Title: Uncharacterized protein (LRSAM1), Gallus gallus

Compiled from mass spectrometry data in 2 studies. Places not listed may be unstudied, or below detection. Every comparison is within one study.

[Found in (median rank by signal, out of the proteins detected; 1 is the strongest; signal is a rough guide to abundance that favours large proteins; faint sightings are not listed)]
  chondrogenic micromass culture — no. 2400 of 5900 (1 study)
  DT40 cells — no. 2800 of 6100 (1 study)

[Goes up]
  day 6 vs day 1 of chondrogenic culture [chondrogenic micromass cultures from chicken embryonic limb bud chondroprogenitor cells]: 1.6× (n=3)